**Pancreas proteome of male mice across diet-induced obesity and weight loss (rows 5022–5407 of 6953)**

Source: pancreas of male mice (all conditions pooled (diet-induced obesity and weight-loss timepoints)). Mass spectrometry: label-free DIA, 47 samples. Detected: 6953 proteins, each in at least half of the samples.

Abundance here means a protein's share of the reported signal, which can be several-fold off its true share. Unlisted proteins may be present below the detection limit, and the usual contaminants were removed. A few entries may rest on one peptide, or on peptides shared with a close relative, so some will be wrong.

symbol	accession	abundance (ppm)	detected in
Pomt2	Q8BGQ4	5	47/47
Unc13c	Q8K0T7	5	34/47
Myo1f	P70248	5	47/47
Kdf1	A2A9F4	5	47/47
Serinc3	Q9QZI9	5	47/47
Ogfod1	Q3U0K8	5	47/47
Usp33	Q8R5K2	5	47/47
Synpo2	Q91YE8	5	47/47
Stat5b	P42232	5	47/47
Arhgap10	Q6Y5D8	5	47/47
Spon1	Q8VCC9	5	47/47
P01807	P01807	5	38/47
Cstf1	Q99LC2	5	47/47
Dgkz	Q80UP3	5	47/47
Toe1	Q9D2E2	5	47/47
Chgb	P16014	5	47/47
Calcoco1	Q8CGU1	5	47/47
Pusl1	A2ADA5	5	47/47
Gckr	Q91X44	5	38/47
Exog	Q8C163	5	47/47
Tbc1d10b	Q8BHL3	5	47/47
Rbm34	Q8C5L7	5	47/47
Iglc2	P01844	5	46/47
Aph1a	Q8BVF7	5	47/47
Sik3	Q6P4S6	5	47/47
Pdpr	Q7TSQ8	5	47/47
Cldnd1	Q9CQX5	4.9	47/47
Dalrd3	Q6PJN8	4.9	47/47
Atg12	Q9CQY1	4.9	45/47
Uckl1	Q91YL3	4.9	47/47
Fbxo30	Q8BJL1	4.9	38/47
Lrrc8d	Q8BGR2	4.9	47/47
Rnf20	Q5DTM8	4.9	47/47
Mrps18a	Q99N85	4.9	46/47
Cdk3	Q80YP0	4.9	45/47
Bloc1s3	Q5U5M8	4.9	47/47
Postn	Q62009	4.9	47/47
Rab11fip1	Q9D620	4.9	47/47
Snap91	Q61548	4.9	39/47
Strip1	Q8C079	4.9	47/47
Epb42	P49222	4.9	47/47
Mthfsd	Q3URQ7	4.9	47/47
Grcc10	O35127	4.9	47/47
Pold1	P52431	4.9	47/47
Tut1	Q8R3F9	4.9	46/47
Maea	Q4VC33	4.9	47/47
Mettl1	Q9Z120	4.9	47/47
Ptf1a	Q9QX98	4.9	47/47
Tmem120b	Q3TA38	4.9	42/47
Decr2	Q9WV68	4.9	44/47
Cox15	Q8BJ03	4.9	47/47
Fam210a	Q8BGY7	4.9	47/47
Msrb2	Q78J03	4.9	47/47
Pip4k2b	Q80XI4	4.9	47/47
Dph6	Q9CQ28	4.9	46/47
Fastkd5	Q7TMV3	4.9	47/47
Rnf123	Q5XPI3	4.9	47/47
Dmap1	Q9JI44	4.9	47/47
Tsen54	Q8C2A2	4.9	47/47
Paip2	Q9D6V8	4.9	47/47
Zdhhc3	Q8R173	4.9	46/47
Cyp7b1	Q60991	4.9	47/47
Naa40	Q8VE10	4.9	47/47
Klhdc10	Q6PAR0	4.9	47/47
Abcb11	Q9QY30	4.9	29/47
Ppp1r10	Q80W00	4.9	47/47
Rps27a	P62983	4.9	27/47
Rbm4	Q8C7Q4	4.9	47/47
Eepd1	Q3TGW2	4.9	47/47
Dnaaf5	B9EJR8	4.9	47/47
Psen2	Q61144	4.8	47/47
Myh8	P13542	4.8	37/47
Slc11a2	P49282	4.8	47/47
Tex30	Q3TUU5	4.8	43/47
Dlg3	P70175	4.8	47/47
Akap10	O88845	4.8	47/47
Mepce	Q8K3A9	4.8	47/47
Eml1	Q05BC3	4.8	47/47
Cinp	Q9D0V8	4.8	47/47
CEFIP	D3Z1D3	4.8	42/47
Adcy6	Q01341	4.8	47/47
Abca9	Q8K449	4.8	47/47
Q3U6N9	Q3U6N9	4.8	47/47
Mrpl3	Q99N95	4.8	47/47
Slit3	Q9WVB4	4.8	33/47
Atg2a	Q6P4T0	4.8	41/47
Bicd1	Q8BR07	4.8	47/47
Bnip3l	Q9Z2F7	4.8	47/47
Suox	Q8R086	4.8	47/47
Ppp1r14b	Q62084	4.8	47/47
Ubac1	Q8VDI7	4.8	47/47
Ptp4a2	O70274	4.8	47/47
Ralgapa2	A3KGS3	4.8	47/47
Cpq	Q9WVJ3	4.7	47/47
Sod3	O09164	4.7	47/47
Traf6	P70196	4.7	47/47
Abl2	Q4JIM5	4.7	47/47
Lysmd3	Q99LE3	4.7	47/47
Sgce	O70258	4.7	46/47
Mrpl2	Q9D773	4.7	47/47
Ampd3	O08739	4.7	47/47
Gtf2e1	Q9D0D5	4.7	47/47
Adnp	Q9Z103	4.7	47/47
Zfr	O88532	4.7	47/47
Camk2g	Q923T9	4.7	47/47
Zfp91	Q62511	4.7	45/47
Tcn2	O88968	4.7	47/47
Smarcal1	Q8BJL0	4.7	47/47
Esf1	Q3V1V3	4.7	47/47
Ptpn2	Q06180	4.7	47/47
Asap2	Q7SIG6	4.7	47/47
Tmem183	Q9JJB9	4.7	37/47
Slc25a32	Q8BMG8	4.7	47/47
Dnph1	Q80VJ3	4.7	47/47
Ceacam10	Q61400	4.7	36/47
Saal1	Q9D2C2	4.7	47/47
Asah2	Q9JHE3	4.7	47/47
Ptk2b	Q9QVP9	4.7	47/47
Lig4	Q8BTF7	4.7	46/47
Trmt61a	Q80XC2	4.7	47/47
Mtif2	Q91YJ5	4.7	47/47
Ocln	Q61146	4.6	47/47
Eloa	Q8CB77	4.6	47/47
Septin5	Q9Z2Q6	4.6	47/47
Metap1d	Q9CPW9	4.6	47/47
C8b	Q8BH35	4.6	47/47
Enpp4	Q8BTJ4	4.6	47/47
Cmtr1	Q9DBC3	4.6	47/47
Igfbp7	Q61581	4.6	47/47
Ttll11	A4Q9F4	4.6	47/47
Tceal9	Q9DD24	4.6	47/47
Rnf31	Q924T7	4.6	47/47
Chm	Q9QXG2	4.6	47/47
Rbpms	Q9WVB0	4.6	47/47
Zcchc17	Q9ESX4	4.6	45/47
Pcolce	Q61398	4.6	47/47
Alpl	P09242	4.6	42/47
Fxyd3	Q61835	4.6	39/47
Zc3h4	Q6ZPZ3	4.6	47/47
Proser2	Q8C5R2	4.6	47/47
Polr2i	P60898	4.6	47/47
Klhl22	Q99JN2	4.6	47/47
Igf1	P05017	4.6	41/47
Ints7	Q7TQK1	4.6	47/47
Ttc4	Q8R3H9	4.6	47/47
Rbsn	Q80Y56	4.6	47/47
Selenoh	Q3UQA7	4.6	47/47
Chd7	A2AJK6	4.6	47/47
Mrfap1	Q9CQL7	4.6	47/47
Trim2	Q9ESN6	4.6	47/47
Mcm5	P49718	4.6	47/47
Ptprf	A2A8L5	4.5	47/47
Aqr	Q8CFQ3	4.5	47/47
Pde4d	Q01063	4.5	47/47
Ppil2	Q9D787	4.5	47/47
Osbpl3	Q9DBS9	4.5	47/47
Tex15	F8VPN2	4.5	42/47
Cdc23	Q8BGZ4	4.5	47/47
Get1	Q8K0D7	4.5	47/47
Cd44	P15379	4.5	47/47
P01636	P01636	4.5	37/47
Myef2	Q8C854	4.5	47/47
Kptn	Q8VCX6	4.5	47/47
Dlgap4	B1AZP2	4.5	47/47
Cmip	Q9D486	4.5	47/47
Zfand2b	Q91X58	4.5	47/47
Prnp	P04925	4.5	47/47
Jak1	P52332	4.5	47/47
Mblac2	Q8BL86	4.5	47/47
Pih1d1	Q9CQJ2	4.5	47/47
Mrpl48	Q8JZS9	4.5	47/47
Isy1	Q69ZQ2	4.5	47/47
Thada	A8C756	4.5	47/47
Ngdn	Q9DB96	4.5	47/47
Tmc4	Q7TQ65	4.5	47/47
Rbm19	Q8R3C6	4.5	47/47
Med25/Ptov1	Q8VCB2	4.5	46/47
Git2	Q9JLQ2	4.5	47/47
Tgtp2/Tgtp1	Q3T9E4	4.5	44/47
Ttc9c	Q810A3	4.5	47/47
Lrrc20	Q8CI70	4.5	46/47
Plekha1	Q8BUL6	4.5	47/47
Srgap1	Q91Z69	4.5	47/47
Aasdhppt	Q9CQF6	4.5	47/47
Abca3	Q8R420	4.5	45/47
Nfatc2	Q60591	4.5	47/47
Cpne9	Q1RLL3	4.5	47/47
Ceacam1	P31809	4.5	47/47
Crls1	Q80ZM8	4.5	47/47
Gkn1	Q9CR36	4.5	41/47
Amotl2	Q8K371	4.5	47/47
Ptp4a3	Q9D658	4.5	47/47
Wdr3	Q8BHB4	4.4	47/47
Bcap29	Q61334	4.4	47/47
Dock2	Q8C3J5	4.4	47/47
Ranbp9	P69566	4.4	47/47
Thoc7	Q7TMY4	4.4	47/47
Vps13b	Q80TY5	4.4	47/47
Tdrkh	Q80VL1	4.4	47/47
Map1a	Q9QYR6	4.4	42/47
Hsd17b7	O88736	4.4	47/47
Wtap	Q9ER69	4.4	47/47
Armc6	Q8BNU0	4.4	47/47
Mrps35	Q8BJZ4	4.4	47/47
Q80WR5	Q80WR5	4.4	47/47
P01786	P01786	4.4	47/47
Plcg2	Q8CIH5	4.4	47/47
Btnl9	Q8BJE2	4.4	47/47
Ltbp4	Q8K4G1	4.4	47/47
Mrpl53	Q9D1H8	4.4	47/47
Map3k2	Q61083	4.4	47/47
Sde2	Q8K1J5	4.4	39/47
Rdh7	O88451	4.4	33/47
Hgd	O09173	4.4	37/47
Plet1	Q8VEN2	4.4	46/47
Caskin2	Q8VHK1	4.4	47/47
Dpp8	Q80YA7	4.4	47/47
Atg4a	Q8C9S8	4.4	47/47
Ss18	Q62280	4.4	44/47
Slu7	Q8BHJ9	4.4	47/47
Oma1	Q9D8H7	4.4	45/47
Il16	O54824	4.4	47/47
Mcm4	P49717	4.4	47/47
Trappc14	Q3UTZ3	4.4	47/47
Gys2	Q8VCB3	4.4	47/47
Nrp1	P97333	4.4	47/47
Lipt1	Q8VCM4	4.4	45/47
Csf1r	P09581	4.3	45/47
Mrpl33	Q9CQP0	4.3	32/47
Rnf181	Q9CY62	4.3	47/47
Crtc1	Q68ED7	4.3	47/47
Crnkl1	P63154	4.3	47/47
Pam	P97467	4.3	47/47
Rbck1	Q9WUB0	4.3	47/47
Morf4l2	Q9R0Q4	4.3	47/47
Aig1	Q9D8B1	4.3	47/47
Stat2	Q9WVL2	4.3	47/47
Vars2	Q3U2A8	4.3	47/47
Acbd6	Q9D061	4.3	47/47
Ngp	O08692	4.3	41/47
Prkcb	P68404	4.3	47/47
Ssr2	Q9CPW5	4.3	46/47
Ngef	Q8CHT1	4.3	47/47
Agfg2	Q80WC7	4.3	47/47
Sirt1	Q923E4	4.3	47/47
Fibp	Q9JI19	4.3	47/47
Dbr1	Q923B1	4.3	47/47
Polr2m	Q6P6I6	4.3	47/47
Plpp1	Q61469	4.3	47/47
Mxra7	Q9CZH7	4.3	47/47
Pacc1	Q9D771	4.3	47/47
Hmox1	P14901	4.3	39/47
Tanc1	Q0VGY8	4.3	47/47
Glipr2	Q9CYL5	4.3	47/47
Ptrhd1	D3Z4S3	4.3	47/47
Capn5	O08688	4.3	44/47
Ranbp10	Q6VN19	4.3	47/47
Msh6	P54276	4.3	47/47
Slc25a44	Q8BGF9	4.3	42/47
Ccdc85c	E9Q6B2	4.3	47/47
Mmp24	Q9R0S2	4.3	46/47
Agbl5	Q09M02	4.3	30/47
Psme3ip1	Q91WE2	4.3	47/47
Atxn3	Q9CVD2	4.3	47/47
Tbc1d20	Q9D9I4	4.3	47/47
Map3k20	Q9ESL4	4.3	47/47
Ddx41	Q91VN6	4.2	47/47
Plpp6	Q9D4F2	4.2	47/47
Colgalt1	Q8K297	4.2	47/47
Sars2	Q9JJL8	4.2	47/47
Aagab	Q8R2R3	4.2	31/47
Trmt1l	A2RSY6	4.2	47/47
Tmem175	Q9CXY1	4.2	47/47
Pik3ca	P42337	4.2	47/47
Pla2g15	Q8VEB4	4.2	47/47
Tubgcp3	P58854	4.2	47/47
Map2k7	Q8CE90	4.2	47/47
Abhd4	Q8VD66	4.2	47/47
Elp6	Q8BK75	4.2	46/47
Gpc4	P51655	4.2	47/47
Hdac8	Q8VH37	4.2	46/47
Mcm3ap	Q9WUU9	4.2	47/47
Cdc42ep4	Q9JM96	4.2	47/47
Slc12a9	Q99MR3	4.2	47/47
Riok2	Q9CQS5	4.2	47/47
Nosip	Q9D6T0	4.2	47/47
Vps41	Q5KU39	4.2	47/47
Thap11	Q9JJD0	4.2	47/47
Kiz	Q3UXL4	4.2	46/47
Ndel1	Q9ERR1	4.2	47/47
Chid1	Q922Q9	4.2	47/47
Hccs	P53702	4.2	47/47
Arhgef18	Q6P9R4	4.1	47/47
Clvs1	Q9D4C9	4.1	26/47
Efemp1	Q8BPB5	4.1	47/47
Sncb	Q91ZZ3	4.1	47/47
Trpm4	Q7TN37	4.1	47/47
Usp30	Q3UN04	4.1	47/47
Supt6h	Q62383	4.1	47/47
Slfn5	Q8CBA2	4.1	47/47
Bag4	Q8CI61	4.1	47/47
Cacna2d1	O08532	4.1	47/47
Itfg2	Q91WI7	4.1	47/47
Elmo2	Q8BHL5	4.1	47/47
Plpp7	Q91WB2	4.1	47/47
Borcs8	Q9D6Y4	4.1	47/47
Leo1	Q5XJE5	4.1	47/47
Loxhd1	C8YR32	4.1	27/47
Dph7	Q9CYU6	4.1	47/47
Pacs2	Q3V3Q7	4.1	47/47
Dgkq	Q6P5E8	4.1	44/47
Abhd10	Q6PE15	4.1	47/47
Polr1f	Q78WZ7	4.1	46/47
Pmvk	Q9D1G2	4.1	42/47
Arhgap22	Q8BL80	4.1	44/47
Aadac	Q99PG0	4.1	32/47
Adck1	Q9D0L4	4.1	47/47
Map3k4	O08648	4.1	47/47
Smim14	Q91VT8	4.1	46/47
Tmem209	Q8BRG8	4.1	47/47
Mon1a	Q6PDG8	4	47/47
Tmem161a	Q8VCA6	4	47/47
Pcnx3	Q8VI59	4	47/47
Il1rap	Q61730	4	47/47
Cant1	Q8VCF1	4	47/47
Fdft1	P53798	4	47/47
Pdrg1	P59048	4	47/47
Slc30a9	Q5IRJ6	4	47/47
Angel2	Q8K1C0	4	47/47
Ddx51	Q6P9R1	4	47/47
Tma16	Q9CR02	4	43/47
Rex1bd	Q9CYZ6	4	47/47
Mertk	Q60805	4	47/47
Casp9	Q8C3Q9	4	47/47
Mphosph6	Q9D1Q1	4	47/47
D17h6s53e	Q9Z1R4	4	47/47
Dcp1a	Q91YD3	4	47/47
Dnajc16	Q80TN4	4	47/47
Wdr55	Q9CX97	4	47/47
Fcf1	Q9CTH6	4	46/47
B4galt4	Q9JJ04	4	47/47
Strbp	Q91WM1	4	47/47
Ipo11	Q8K2V6	4	47/47
Prmt7	Q922X9	4	47/47
Becn1	O88597	4	47/47
Map4k5	Q8BPM2	4	47/47
Tbc1d10a	P58802	4	47/47
Arsa	P50428	4	36/47
Slc30a1	Q60738	4	46/47
Rybp	Q8CCI5	4	46/47
Hapln4	Q80WM4	4	36/47
Rnf25	Q9QZR0	4	47/47
Casp7	P97864	4	47/47
Cyb561	Q60720	4	46/47
Icam2	P35330	4	47/47
Ugt2b17	P17717	4	38/47
Gatb	Q99JT1	3.9	47/47
Tbce	Q8CIV8	3.9	47/47
Ap4s1	Q9WVL1	3.9	47/47
Tab1	Q8CF89	3.9	47/47
Mtrf1l	Q8BJU9	3.9	47/47
Jmy	Q9QXM1	3.9	47/47
Tlcd1	Q99JT6	3.9	41/47
Vwf	Q8CIZ8	3.9	47/47
Sfr1	Q8BP27	3.9	47/47
Itgb2	P11835	3.9	47/47
Znf512	Q69Z99	3.9	47/47
Synj1	Q8CHC4	3.9	47/47
Col7a1	Q63870	3.9	41/47
Ints6	Q6PCM2	3.9	47/47
Polr1b	P70700	3.9	47/47
P4ha1	Q60715	3.9	47/47
Rab37	Q9JKM7	3.9	43/47
Ttc33	Q9D6K7	3.9	47/47
Slc35a1	Q61420	3.9	47/47
Lyrm7	Q9DA03	3.9	47/47
Ankrd13a	Q80UP5	3.9	47/47
Ubr5	Q80TP3	3.9	47/47
Epn2	Q8CHU3	3.9	47/47
Samd8	Q9DA37	3.9	42/47
Med30	Q9CQI9	3.9	47/47
Tram2	Q924Z5	3.9	46/47
Snx15	Q91WE1	3.9	47/47
Fgd4	Q91ZT5	3.9	46/47
Cracr2b	Q80ZJ8	3.9	47/47
Slc25a40	Q8BGP6	3.9	47/47